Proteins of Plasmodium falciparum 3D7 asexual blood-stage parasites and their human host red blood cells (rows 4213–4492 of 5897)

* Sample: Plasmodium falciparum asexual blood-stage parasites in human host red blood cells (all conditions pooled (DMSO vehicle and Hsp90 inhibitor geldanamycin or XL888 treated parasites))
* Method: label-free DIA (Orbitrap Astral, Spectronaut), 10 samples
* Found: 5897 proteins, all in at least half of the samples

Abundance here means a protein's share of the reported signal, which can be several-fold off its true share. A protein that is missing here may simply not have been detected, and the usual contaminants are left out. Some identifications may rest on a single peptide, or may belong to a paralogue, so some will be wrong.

rank,gene,protein_id,protein,organism,abundance (ppm),detected_in
4213,PF3D7_1443200,Q8IL39,"Heptatricopeptide repeat-containing protein, putative",Plasmodium falciparum,22,10/10
4214,PF3D7_1247200,Q8I4W0,STEEP1 domain-containing protein,Plasmodium falciparum,22,10/10
4215,FSIP2,Q5CZC0,Fibrous sheath-interacting protein 2,Homo sapiens,22,10/10
4216,PF3D7_1321900,Q8IE97,Uncharacterized protein,Plasmodium falciparum,22,10/10
4217,PF3D7_1116600,Q8IIK0,dolichyl-diphosphooligosaccharide--protein glycotransferase,Plasmodium falciparum,22,10/10
4218,CCDC6,Q16204,Coiled-coil domain-containing protein 6,Homo sapiens,22,10/10
4219,EIF3A,Q14152,Eukaryotic translation initiation factor 3 subunit A,Homo sapiens,22,8/10
4220,PF3D7_1314000,Q8IEH4,RAP domain-containing protein,Plasmodium falciparum,22,10/10
4221,LAMTOR1,Q6IAA8,Ragulator complex protein LAMTOR1,Homo sapiens,22,10/10
4222,PF3D7_1423600,Q8ILL6,"Calcium-dependent protein kinase, putative",Plasmodium falciparum,22,10/10
4223,IscA2,O97297,Iron-sulfur assembly protein IscA2,Plasmodium falciparum,22,10/10
4224,PF3D7_1226500,Q8I5F2,"Heptatricopeptide repeat and RAP domain-containing protein, putative",Plasmodium falciparum,22,10/10
4225,RPS16,P62249,Small ribosomal subunit protein uS9,Homo sapiens,22,10/10
4226,EIF4A3,P38919,Eukaryotic initiation factor 4A-III,Homo sapiens,22,10/10
4227,PF3D7_0909700,Q8I355,"FHA domain protein, putative",Plasmodium falciparum,22,10/10
4228,PF3D7_0422900,Q8IFN7,"Methyltransferase, putative",Plasmodium falciparum,22,10/10
4229,STAM,Q92783,Signal transducing adapter molecule 1,Homo sapiens,22,10/10
4230,DUSP23,Q9BVJ7,Dual specificity protein phosphatase 23,Homo sapiens,22,10/10
4231,PF3D7_1032900,Q8IJ79,"RNA polymerase II-associated protein 1, putative",Plasmodium falciparum,22,10/10
4232,IPO4,Q8TEX9,Importin-4,Homo sapiens,22,10/10
4233,PF3D7_1250000,Q8I4T4,"rRNA-processing protein FCF2, putative",Plasmodium falciparum,22,9/10
4234,PF3D7_0913600,Q8I316,Vacuolar protein sorting-associated protein 51 homolog,Plasmodium falciparum,22,10/10
4235,PF3D7_1349400,Q8IDK5,"Cytidine and deoxycytidylate deaminase, putative",Plasmodium falciparum,22,10/10
4236,LEPROT,O15243,Leptin receptor gene-related protein,Homo sapiens,22,10/10
4237,RBBP4/RBBP7,Q09028,Histone-binding protein RBBP4,Homo sapiens,22,10/10
4238,PF3D7_1225000,Q8I5G7,Uncharacterized protein,Plasmodium falciparum,22,9/10
4239,PF3D7_0820400,Q8IB39,RAP domain-containing protein,Plasmodium falciparum,22,9/10
4240,KARS1,Q15046,Lysine--tRNA ligase,Homo sapiens,22,10/10
4241,SEC61B,P60468,Protein transport protein Sec61 subunit beta,Homo sapiens,22,10/10
4242,PF3D7_0411800,Q9U0H2,Uncharacterized protein,Plasmodium falciparum,22,10/10
4243,PBK,Q96KB5,Lymphokine-activated killer T-cell-originated protein kinase,Homo sapiens,22,9/10
4244,PF3D7_1443800,Q8IL33,"Pre-mRNA-splicing factor CWC24, putative",Plasmodium falciparum,22,10/10
4245,PF3D7_0716400,A0A143ZY73,"Transcription initiation factor IIA subunit 1, putative",Plasmodium falciparum,22,10/10
4246,SHC1,P29353,SHC-transforming protein 1,Homo sapiens,22,10/10
4247,PF3D7_0632100,C6KTF3,Rifin,Plasmodium falciparum,22,10/10
4248,HSPBP1,Q9NZL4,Hsp70-binding protein 1,Homo sapiens,22,10/10
4249,PF3D7_0806200,C0H4S1,"Dpy-19-like C-mannosyltransferase, putative",Plasmodium falciparum,22,10/10
4250,CLCN3,P51790,H(+)/Cl(-) exchange transporter 3,Homo sapiens,22,10/10
4251,FKBP3,Q00688,Peptidyl-prolyl cis-trans isomerase FKBP3,Homo sapiens,22,10/10
4252,DCTN5,Q9BTE1,Dynactin subunit 5,Homo sapiens,22,10/10
4253,PF3D7_0518600,Q8I3S4,"WD repeat-containing protein 26, putative",Plasmodium falciparum,22,10/10
4254,ACTR10,Q9NZ32,Actin-related protein 10,Homo sapiens,22,10/10
4255,PF3D7_1022100,C6S3D3,protein-histidine N-methyltransferase,Plasmodium falciparum,22,10/10
4256,SLC12A2,P55011,Solute carrier family 12 member 2,Homo sapiens,22,10/10
4257,SIGLEC5/SIGLEC14,O15389,Sialic acid-binding Ig-like lectin 5,Homo sapiens,22,9/10
4258,PF3D7_0306000,Q9NLB3,Uncharacterized protein,Plasmodium falciparum,22,10/10
4259,PF3D7_1232300,Q8I599,"Cytochrome b5, putative",Plasmodium falciparum,22,10/10
4260,PF3D7_1442000,Q8IL50,"ADP-ribosylation factor, putative",Plasmodium falciparum,22,10/10
4261,TPT1,P13693,Translationally-controlled tumor protein,Homo sapiens,22,10/10
4262,ALDOC,P09972,Fructose-bisphosphate aldolase C,Homo sapiens,22,10/10
4263,PF3D7_0323100,O97299,Rab-GAP TBC domain-containing protein,Plasmodium falciparum,22,10/10
4264,LRRC59,Q96AG4,Leucine-rich repeat-containing protein 59,Homo sapiens,22,10/10
4265,PF3D7_0715200,Q8IBU8,Uncharacterized protein,Plasmodium falciparum,22,10/10
4266,WDR20,Q8TBZ3,WD repeat-containing protein 20,Homo sapiens,22,10/10
4267,SUB1,Q8I0V0,Subtilisin-like protease 1,Plasmodium falciparum,22,10/10
4268,PF3D7_1345400,A0A5K1K9F6,Uncharacterized protein,Plasmodium falciparum,21,10/10
4269,PF3D7_1312200,Q8IEJ9,Heptatricopeptide repeat-containing protein,Plasmodium falciparum,21,10/10
4270,ZIPCO,Q8IJI1,Putative metal ion transporter ZIPCO,Plasmodium falciparum,21,10/10
4271,PF3D7_1227400,Q8I5E4,Polymerase nucleotidyl transferase domain-containing protein,Plasmodium falciparum,21,10/10
4272,PF3D7_1117900,Q8III9,Uncharacterized protein,Plasmodium falciparum,21,10/10
4273,PF3D7_1223500,A0A144A125,Uncharacterized protein,Plasmodium falciparum,21,10/10
4274,ABRAXAS2,Q15018,BRISC complex subunit Abraxas 2,Homo sapiens,21,10/10
4275,PF3D7_1348200,Q8IDL7,Pre-mRNA-splicing factor SLU7,Plasmodium falciparum,21,10/10
4276,PF3D7_0801600,Q8IAL4,Uncharacterized protein,Plasmodium falciparum,21,8/10
4277,PF3D7_0732200,Q8IBE4,Rifin,Plasmodium falciparum,21,10/10
4278,UFC1,Q9Y3C8,Ubiquitin-fold modifier-conjugating enzyme 1,Homo sapiens,21,10/10
4279,PF3D7_0707500,Q8IC14,Inositol-pentakisphosphate 2-kinase,Plasmodium falciparum,21,10/10
4280,PF3D7_1112400,Q8IIN9,"Nucleic acid binding protein, putative",Plasmodium falciparum,21,10/10
4281,PPP5C,P53041,Serine/threonine-protein phosphatase 5,Homo sapiens,21,10/10
4282,PF3D7_0826900,C0H4Y1,Uncharacterized protein,Plasmodium falciparum,21,10/10
4283,CCDC124,Q96CT7,Coiled-coil domain-containing protein 124,Homo sapiens,21,10/10
4284,PF3D7_0729600.1,A0A143ZXB4,COX assembly mitochondrial protein,Plasmodium falciparum,21,8/10
4285,PF3D7_0531400,Q8I3F4,Uncharacterized protein,Plasmodium falciparum,21,10/10
4286,HARS1,P12081,"Histidine--tRNA ligase, cytoplasmic",Homo sapiens,21,9/10
4287,GALT,P07902,Galactose-1-phosphate uridylyltransferase,Homo sapiens,21,10/10
4288,PF3D7_0313100,O77341,"Ubiquitin-protein ligase, putative",Plasmodium falciparum,21,10/10
4289,PF3D7_1427100,Q8ILJ3,"Lipase, putative",Plasmodium falciparum,21,10/10
4290,PPCS,Q9HAB8,Phosphopantothenate--cysteine ligase,Homo sapiens,21,10/10
4291,LYPLA2,O95372,Acyl-protein thioesterase 2,Homo sapiens,21,9/10
4292,PF3D7_0219100,O96268,"Saccharopine dehydrogenase, putative",Plasmodium falciparum,21,10/10
4293,JMJD6,Q6NYC1,Bifunctional arginine demethylase and lysyl-hydroxylase JMJD6,Homo sapiens,21,10/10
4294,PF3D7_1129500,A0A143ZYC4,"A/G-specific adenine glycosylase, putative",Plasmodium falciparum,21,10/10
4295,PF3D7_0830600,Q8IBD2,Plasmodium RESA N-terminal domain-containing protein,Plasmodium falciparum,21,10/10
4296,GLMN,Q92990,Glomulin,Homo sapiens,21,10/10
4297,PF3D7_0625300,C6KT89,"DNA polymerase 1, putative",Plasmodium falciparum,21,10/10
4298,TUFM,P49411,"Elongation factor Tu, mitochondrial",Homo sapiens,21,10/10
4299,PF3D7_0915600,Q8I2Z6,Uncharacterized protein,Plasmodium falciparum,21,10/10
4300,METTL26,Q96S19,Methyltransferase-like 26,Homo sapiens,21,10/10
4301,TOLLIP,Q9H0E2,Toll-interacting protein,Homo sapiens,21,9/10
4302,PTPRCAP,Q14761,Protein tyrosine phosphatase receptor type C-associated protein,Homo sapiens,21,10/10
4303,RHOT2,Q8IXI1,Mitochondrial Rho GTPase 2,Homo sapiens,21,7/10
4304,PF3D7_1324100,Q8IE76,Cyclin N-terminal domain-containing protein,Plasmodium falciparum,21,10/10
4305,PF3D7_0532500,Q8I3E9,Fam-b protein,Plasmodium falciparum,21,10/10
4306,SRSF7,Q16629,Serine/arginine-rich splicing factor 7,Homo sapiens,21,9/10
4307,PF3D7_0313700.1,C0H471,Fusion protein,Plasmodium falciparum,21,10/10
4308,HO,Q8IJS6,Divergent heme oxygenase-like protein,Plasmodium falciparum,21,10/10
4309,PF3D7_1321200,Q8IEA2,Uncharacterized protein,Plasmodium falciparum,21,9/10
4310,NifU,Q8I2T9,NifU-like scaffold protein,Plasmodium falciparum,21,10/10
4311,PF3D7_1227600,Q8I5E2,Cyclin related protein,Plasmodium falciparum,21,10/10
4312,RIMOC1,A6NDU8,RAB7A-interacting MON1-CCZ1 complex subunit 1,Homo sapiens,21,10/10
4313,PF3D7_0526800,Q8I3J7,Uncharacterized protein,Plasmodium falciparum,21,10/10
4314,PF3D7_0501900,Q8I481,Trafficking protein particle complex subunit 13 N-terminal domain-containing protein,Plasmodium falciparum,21,10/10
4315,PF3D7_1300900,Q8IEU4,Stevor,Plasmodium falciparum,21,8/10
4316,CASP3,P42574,Caspase-3,Homo sapiens,21,10/10
4317,PF3D7_1108800,Q8IIR5,CHCH domain-containing protein,Plasmodium falciparum,21,10/10
4318,PF3D7_1146200,Q8IHQ6,Uncharacterized protein,Plasmodium falciparum,21,10/10
4319,PF3D7_1220400,Q8I5K9,"Debranching enzyme-associated ribonuclease, putative",Plasmodium falciparum,21,10/10
4320,Isd11,Q8IEK7,Protein Isd11,Plasmodium falciparum,21,10/10
4321,PF3D7_1019600,Q8IJK6,PH domain-containing protein,Plasmodium falciparum,21,10/10
4322,RFFL,Q8WZ73,E3 ubiquitin-protein ligase rififylin,Homo sapiens,21,10/10
4323,VPS4B,O75351,Vacuolar protein sorting-associated protein 4B,Homo sapiens,21,10/10
4324,MRI1,Q9BV20,Methylthioribose-1-phosphate isomerase,Homo sapiens,21,10/10
4325,UFD1,Q92890,Ubiquitin recognition factor in ER-associated degradation protein 1,Homo sapiens,21,10/10
4326,ARHGAP4,P98171,Rho GTPase-activating protein 4,Homo sapiens,21,10/10
4327,PF3D7_1229000,Q8I5C8,Uncharacterized protein,Plasmodium falciparum,21,10/10
4328,PF3D7_1448700,Q8IKY6,"HSP20-like chaperone, putative",Plasmodium falciparum,21,9/10
4329,USP11,P51784,Ubiquitin carboxyl-terminal hydrolase 11,Homo sapiens,21,10/10
4330,PF3D7_0609700,C6KSU4,Zinc finger protein,Plasmodium falciparum,21,10/10
4331,CDIPT,O14735,CDP-diacylglycerol--inositol 3-phosphatidyltransferase,Homo sapiens,21,10/10
4332,ITPA,Q9BY32,Inosine triphosphate pyrophosphatase,Homo sapiens,21,9/10
4333,OGDH,Q02218,2-oxoglutarate dehydrogenase complex component E1,Homo sapiens,21,10/10
4334,PON3,Q15166,Serum paraoxonase/lactonase 3,Homo sapiens,21,10/10
4335,PLVAP,Q9BX97,Plasmalemma vesicle-associated protein,Homo sapiens,21,10/10
4336,MMP8,P22894,Neutrophil collagenase,Homo sapiens,21,10/10
4337,PF3D7_1338500,A0A5K1K989,Uncharacterized protein,Plasmodium falciparum,21,10/10
4338,PF3D7_1400600,Q8IM82,Rifin,Plasmodium falciparum,21,9/10
4339,PF3D7_1428000,Q8ILI5,Uncharacterized protein,Plasmodium falciparum,21,10/10
4340,ATP5F1C,P36542,"ATP synthase F(1) complex subunit gamma, mitochondrial",Homo sapiens,21,10/10
4341,PF3D7_0629300,C6KTC8,"Phospholipase, putative",Plasmodium falciparum,21,10/10
4342,RNF11,Q9Y3C5,RING finger protein 11,Homo sapiens,21,9/10
4343,CIAPIN1,Q6FI81,Anamorsin,Homo sapiens,21,9/10
4344,PF3D7_1240600,Q8I519,"Erythrocyte membrane protein 1, PfEMP1",Plasmodium falciparum,21,10/10
4345,ATP5MK,Q96IX5,"ATP synthase F(0) complex subunit k, mitochondrial",Homo sapiens,21,7/10
4346,PF3D7_0202700,O96130,Octaprenyl pyrophosphate synthase,Plasmodium falciparum,21,10/10
4347,PF3D7_1206000,Q8I5Y5,Shewanella-like protein phosphatase 2,Plasmodium falciparum,21,10/10
4348,SNRPB/SNRPN,P14678,Small nuclear ribonucleoprotein-associated proteins B and B',Homo sapiens,21,10/10
4349,PF3D7_1306700,Q8IEP8,RRM domain-containing protein,Plasmodium falciparum,21,9/10
4350,PF3D7_0604100,C6KSN9,AP2 domain transcription factor,Plasmodium falciparum,21,10/10
4351,RPL30,P62888,Large ribosomal subunit protein eL30,Homo sapiens,21,9/10
4352,PF3D7_1460200,Q8IKM9,Uncharacterized protein,Plasmodium falciparum,21,10/10
4353,PF3D7_0919900,Q8I2V4,Regulator of chromosome condensation-PP1-interacting protein,Plasmodium falciparum,21,10/10
4354,EIF2B5,Q13144,Translation initiation factor eIF2B subunit epsilon,Homo sapiens,21,10/10
4355,PDCD10,Q9BUL8,Programmed cell death protein 10,Homo sapiens,21,10/10
4356,PF3D7_1305500,Q8IER0,"Mitogen-activated protein kinase phosphatase 1, putative",Plasmodium falciparum,21,10/10
4357,PF3D7_1445000,Q8IL23,"Prolyl hydroxylase-like protein, putative",Plasmodium falciparum,21,9/10
4358,NAE1,Q13564,NEDD8-activating enzyme E1 regulatory subunit,Homo sapiens,21,10/10
4359,TCIRG1,Q13488,V-type proton ATPase 116 kDa subunit a 3,Homo sapiens,21,10/10
4360,SH3GL1,Q99961,Endophilin-A2,Homo sapiens,21,10/10
4361,PF3D7_0401600.2,A0A143ZXC7,Rifin,Plasmodium falciparum,21,10/10
4362,PF3D7_1440700,Q8IL63,"AP-3 complex subunit mu, putative",Plasmodium falciparum,21,10/10
4363,PF3D7_1342300,A0A5K1K972,"Tetratricopeptide repeat protein, putative",Plasmodium falciparum,21,10/10
4364,PF3D7_0111600,Q8I230,Uncharacterized protein,Plasmodium falciparum,21,10/10
4365,PF3D7_1302300,C0H595,Uncharacterized protein,Plasmodium falciparum,21,10/10
4366,PF3D7_0602000,C6KSM0,"Zinc finger protein, putative",Plasmodium falciparum,21,10/10
4367,TMEM94,Q12767,Transmembrane protein 94,Homo sapiens,21,10/10
4368,MGAT3,Q09327,"Beta-1,4-mannosyl-glycoprotein 4-beta-N-acetylglucosaminyltransferase",Homo sapiens,21,10/10
4369,RER1,O15258,Protein RER1,Homo sapiens,21,10/10
4370,SERPINA10,Q9UK55,Protein Z-dependent protease inhibitor,Homo sapiens,21,10/10
4371,METAP2,P50579,Methionine aminopeptidase 2,Homo sapiens,21,10/10
4372,SMC2,O95347,Structural maintenance of chromosomes protein 2,Homo sapiens,21,10/10
4373,PF3D7_0506000,Q8I442,Uncharacterized protein,Plasmodium falciparum,21,10/10
4374,PF3D7_1433600,Q8ILC7,Signal peptidase complex subunit 1,Plasmodium falciparum,20,10/10
4375,RABGGTB,P53611,Geranylgeranyl transferase type-2 subunit beta,Homo sapiens,20,10/10
4376,APOBEC3A,P31941,DNA dC->dU-editing enzyme APOBEC-3A,Homo sapiens,20,10/10
4377,PF3D7_1220500,Q8I5K8,18S rRNA aminocarboxypropyltransferase,Plasmodium falciparum,20,10/10
4378,SLC3A2,P08195,Amino acid transporter heavy chain SLC3A2,Homo sapiens,20,10/10
4379,NUP43,Q8NFH3,Nucleoporin Nup43,Homo sapiens,20,10/10
4380,PF10_0343,Q03400,S-antigen protein,Plasmodium falciparum,20,10/10
4381,TNPO1,Q92973,Transportin-1,Homo sapiens,20,10/10
4382,LGALS8,O00214,Galectin-8,Homo sapiens,20,10/10
4383,PF3D7_1132600,Q8II38,Pre-mRNA-splicing factor 38,Plasmodium falciparum,20,10/10
4384,PF3D7_0306600,Q9NLB1,"ATP synthase-associated protein, putative",Plasmodium falciparum,20,10/10
4385,PF3D7_1138600,Q8IHX9,"Beta-catenin-like protein 1, putative",Plasmodium falciparum,20,10/10
4386,PF3D7_0422800,C0H4C0,"Serpentine receptor, putative",Plasmodium falciparum,20,10/10
4387,PF3D7_0418400,Q8I1Q3,LSM domain-containing protein,Plasmodium falciparum,20,10/10
4388,PF3D7_0713100,Q8IBW5,Pfmc-2TM Maurer's cleft two transmembrane protein,Plasmodium falciparum,20,10/10
4389,PF3D7_1008500,Q8IJV9,"Protein GPR89, putative",Plasmodium falciparum,20,10/10
4390,DNAJB6,O75190,DnaJ homolog subfamily B member 6,Homo sapiens,20,9/10
4391,ADPRS,Q9NX46,ADP-ribosylhydrolase ARH3,Homo sapiens,20,10/10
4392,HSD17B11,Q8NBQ5,Estradiol 17-beta-dehydrogenase 11,Homo sapiens,20,10/10
4393,PF3D7_0928000.1,Q8I2M9,"Cytochrome c oxidase subunit 6B, putative",Plasmodium falciparum,20,10/10
4394,PF3D7_1337400,A0A5K1K8V2,"Zinc finger protein, putative",Plasmodium falciparum,20,10/10
4395,CCRL2,O00421,C-C chemokine receptor-like 2,Homo sapiens,20,10/10
4396,PF3D7_1212800,Q8I5S5,"Succinate dehydrogenase [ubiquinone] iron-sulfur subunit, mitochondrial",Plasmodium falciparum,20,10/10
4397,PF3D7_0516800,Q8I3U0,"AP2 domain transcription factor AP2-O2, putative",Plasmodium falciparum,20,10/10
4398,PF3D7_0105700,Q8I284,Asparagine-rich antigen Pfa35-2,Plasmodium falciparum,20,10/10
4399,PF3D7_1013700,Q8IJQ8,Thioredoxin domain-containing protein,Plasmodium falciparum,20,10/10
4400,AGER,Q15109,Advanced glycosylation end product-specific receptor,Homo sapiens,20,10/10
4401,PF3D7_0412100,Q9U0G9,"30S ribosomal protein S12, mitochondrial, putative",Plasmodium falciparum,20,10/10
4402,DNAJB11,Q9UBS4,DnaJ homolog subfamily B member 11,Homo sapiens,20,10/10
4403,MVP,Q14764,Major vault protein,Homo sapiens,20,10/10
4404,SNX8,Q9Y5X2,Sorting nexin-8,Homo sapiens,20,10/10
4405,SCAMP2,O15127,Secretory carrier-associated membrane protein 2,Homo sapiens,20,10/10
4406,XRCC5,P13010,X-ray repair cross-complementing protein 5,Homo sapiens,20,10/10
4407,PFS12P,C6KSX1,Surface protein P12p,Plasmodium falciparum,20,10/10
4408,VPS60,Q8IL52,Putative vacuolar protein sorting-associated protein 60,Plasmodium falciparum,20,9/10
4409,PF3D7_0213400,Q7YTF7,mitogen-activated protein kinase kinase,Plasmodium falciparum,20,9/10
4410,PF3D7_1429900,Q8ILG5,DNA 3'-5' helicase,Plasmodium falciparum,20,10/10
4411,UBE3C,Q15386,Ubiquitin-protein ligase E3C,Homo sapiens,20,10/10
4412,PF3D7_1415900,Q8ILT7,"Zinc finger protein, putative",Plasmodium falciparum,20,10/10
4413,ARAP1,Q96P48,"Arf-GAP with Rho-GAP domain, ANK repeat and PH domain-containing protein 1",Homo sapiens,20,9/10
4414,OAS3,Q9Y6K5,2'-5'-oligoadenylate synthase 3,Homo sapiens,20,10/10
4415,RAB27B,O00194,Ras-related protein Rab-27B,Homo sapiens,20,9/10
4416,PF3D7_0506500,C0H4C9,Uncharacterized protein,Plasmodium falciparum,20,10/10
4417,MARK2,Q7KZI7,Serine/threonine-protein kinase MARK2,Homo sapiens,20,10/10
4418,PF3D7_1125800,Q8IIA6,"Kelch domain-containing protein, putative",Plasmodium falciparum,20,10/10
4419,PF3D7_1024000,Q8IJG5,JAB1/MPN/MOV34 metalloenzyme domain-containing protein,Plasmodium falciparum,20,10/10
4420,PF3D7_0616900,C6KT10,Uncharacterized protein,Plasmodium falciparum,20,10/10
4421,PF3D7_0502200,Q8I478,"Protein Mpv17, putative",Plasmodium falciparum,20,10/10
4422,PF3D7_1373000,C0H5N5,Rifin,Plasmodium falciparum,20,10/10
4423,PF3D7_1357200,Q8IDD3,glutamate--tRNA ligase,Plasmodium falciparum,20,10/10
4424,POGLUT1,Q8NBL1,Protein O-glucosyltransferase 1,Homo sapiens,20,10/10
4425,PF3D7_0716500,C0H4M9,Amine oxidase domain-containing protein,Plasmodium falciparum,20,10/10
4426,PF3D7_1308100,Q8IEN4,"CCAAT-binding transcription factor, putative",Plasmodium falciparum,20,10/10
4427,PF3D7_0930500,Q8I2K9,diacylglycerol kinase (ATP),Plasmodium falciparum,20,10/10
4428,PF3D7_1360300,A0A5K1K8P5,Uncharacterized protein,Plasmodium falciparum,20,10/10
4429,PF3D7_1123200,Q8IID1,Leucine-rich repeat protein,Plasmodium falciparum,20,10/10
4430,CPPED1,Q9BRF8,Serine/threonine-protein phosphatase CPPED1,Homo sapiens,20,10/10
4431,PF3D7_1011500,Q8IJT0,Uncharacterized protein,Plasmodium falciparum,20,10/10
4432,PF3D7_1334700,A0A5K1K987,MSP7-like protein,Plasmodium falciparum,20,10/10
4433,PF3D7_1216000,Q8I5P7,"Serine--tRNA ligase, cytoplasmic",Plasmodium falciparum,20,10/10
4434,NCBP1,Q09161,Nuclear cap-binding protein subunit 1,Homo sapiens,20,10/10
4435,ADGRE5,P48960,Adhesion G protein-coupled receptor E5,Homo sapiens,20,5/10
4436,PF3D7_1021700,Q8IJI6,Uncharacterized protein,Plasmodium falciparum,20,10/10
4437,GPI8,Q8II76,GPI-anchor transamidase,Plasmodium falciparum,20,10/10
4438,PF3D7_0515900,Q8I3U9,Mitochondrial import inner membrane translocase subunit TIM50,Plasmodium falciparum,20,10/10
4439,LSS,P48449,Lanosterol synthase,Homo sapiens,20,9/10
4440,PF3D7_1460800,Q8IKM4,"snRNA-activating protein complex subunit 3, putative",Plasmodium falciparum,20,10/10
4441,PF3D7_0319400,O97277,"Kinesin-8, putative",Plasmodium falciparum,20,10/10
4442,PF3D7_0621500,C6KT53,"Ribonuclease P/MRP protein subunit RPP1, putative",Plasmodium falciparum,20,10/10
4443,ARF4,P18085,ADP-ribosylation factor 4,Homo sapiens,20,10/10
4444,PF3D7_1123800,Q8IIC5,Structural maintenance of chromosomes protein 5,Plasmodium falciparum,20,10/10
4445,RBX1,P62877,E3 ubiquitin-protein ligase RBX1,Homo sapiens,20,10/10
4446,PF3D7_1467500,Q8IKG2,"DNA/RNA-binding protein KIN17, putative",Plasmodium falciparum,20,10/10
4447,PF3D7_1221700,Q8I5J6,"FbpA domain protein, putative",Plasmodium falciparum,20,10/10
4448,NUBP2,Q9Y5Y2,Cytosolic Fe-S cluster assembly factor NUBP2,Homo sapiens,20,10/10
4449,PF3D7_0932100,C0H584,"Protein MAM3, putative",Plasmodium falciparum,20,10/10
4450,PF3D7_1450200,C6S3J2,Uncharacterized protein,Plasmodium falciparum,20,8/10
4451,C6orf89,Q6UWU4,Bombesin receptor-activated protein C6orf89,Homo sapiens,20,8/10
4452,PF3D7_1307600,Q8IEN9,"DNA-directed RNA polymerase subunit alpha, putative",Plasmodium falciparum,20,10/10
4453,SERPINB9,P50453,Serpin B9,Homo sapiens,20,10/10
4454,PF3D7_1330700,A0A5K1K957,"GPI transamidase subunit PIG-U, putative",Plasmodium falciparum,20,9/10
4455,EIF2B3,Q9NR50,Translation initiation factor eIF2B subunit gamma,Homo sapiens,19,10/10
4456,PF3D7_1032000,Q8IJ86,"Ribosome maturation factor RimM, putative",Plasmodium falciparum,19,10/10
4457,PF3D7_1034200,Q8IJ68,"Ribosomal protein L27, putative",Plasmodium falciparum,19,10/10
4458,PIN1,Q13526,Peptidyl-prolyl cis-trans isomerase NIMA-interacting 1,Homo sapiens,19,10/10
4459,SBF1,O95248,Myotubularin-related protein 5,Homo sapiens,19,10/10
4460,HECTD3,Q5T447,E3 ubiquitin-protein ligase HECTD3,Homo sapiens,19,10/10
4461,PF3D7_1324000,Q8IE77,Asparagine synthase,Plasmodium falciparum,19,10/10
4462,PF3D7_1460900.2,A0A144A524,"Apicoplast ribosomal protein S10, putative",Plasmodium falciparum,19,8/10
4463,PF3D7_0708700,Q8IC02,Cg8 protein,Plasmodium falciparum,19,10/10
4464,PF3D7_0915900,Q8I2Z3,Uncharacterized protein,Plasmodium falciparum,19,9/10
4465,PF3D7_0406500,C0H491,"NYN domain-containing protein, putative",Plasmodium falciparum,19,10/10
4466,PF3D7_1451300,Q8IKW3,"E3 SUMO-protein ligase NSE2, putative",Plasmodium falciparum,19,10/10
4467,PF3D7_0619700,C6KT37,F-box domain-containing protein,Plasmodium falciparum,19,10/10
4468,SKIC8,Q9GZS3,Superkiller complex protein 8,Homo sapiens,19,10/10
4469,PF3D7_1476800,Q8IK68,"Lysophospholipase, putative",Plasmodium falciparum,19,10/10
4470,PF3D7_1405300,Q8IM41,DNA-directed primase/polymerase protein,Plasmodium falciparum,19,8/10
4471,PF3D7_1463900,Q8IKJ8,"EF-hand calcium-binding domain-containing protein, putative",Plasmodium falciparum,19,10/10
4472,PF3D7_0935500,C0H591,Plasmodium RESA N-terminal domain-containing protein,Plasmodium falciparum,19,8/10
4473,PF3D7_0611600,C6KSW1,Basal complex transmembrane protein 1,Plasmodium falciparum,19,10/10
4474,PF3D7_1149600,Q8IHM7,"DnaJ protein, putative",Plasmodium falciparum,19,10/10
4475,RPL14,P50914,Large ribosomal subunit protein eL14,Homo sapiens,19,10/10
4476,COPB2,P35606,Coatomer subunit beta',Homo sapiens,19,9/10
4477,PF3D7_0525500,A0A5K1K8K0,"WD repeat-containing protein, putative",Plasmodium falciparum,19,10/10
4478,RPL13,P26373,Large ribosomal subunit protein eL13,Homo sapiens,19,9/10
4479,PF3D7_1411600,A0A144A1B2,GTP-binding protein Obg1,Plasmodium falciparum,19,10/10
4480,PTGR1,Q14914,Prostaglandin reductase 1,Homo sapiens,19,10/10
4481,ACSL1,P33121,Long-chain-fatty-acid--CoA ligase 1,Homo sapiens,19,10/10
4482,ECH1,Q13011,"Delta(3,5)-Delta(2,4)-dienoyl-CoA isomerase, mitochondrial",Homo sapiens,19,10/10
4483,PF3D7_1318600,C0H5C4,Thioredoxin domain-containing protein,Plasmodium falciparum,19,9/10
4484,PF3D7_0516600,Q8I3U2,"Translation initiation factor IF-2, chloroplastic",Plasmodium falciparum,19,10/10
4485,PF3D7_1448100,Q8IKZ4,Uncharacterized protein,Plasmodium falciparum,19,10/10
4486,PTRHD1,Q6GMV3,Putative peptidyl-tRNA hydrolase PTRHD1,Homo sapiens,19,10/10
4487,PF3D7_1019700,Q8IJK5,Uncharacterized protein,Plasmodium falciparum,19,10/10
4488,DCTN4,Q9UJW0,Dynactin subunit 4,Homo sapiens,19,10/10
4489,PF3D7_1025700,Q8IJE5,50S ribosomal protein L35,Plasmodium falciparum,19,10/10
4490,ITGB1,P05556,Integrin beta-1,Homo sapiens,19,9/10
4491,PF3D7_0608900,C6KST6,Uncharacterized protein,Plasmodium falciparum,19,10/10
4492,PF3D7_0526100,Q8I3K4,Uncharacterized protein,Plasmodium falciparum,19,10/10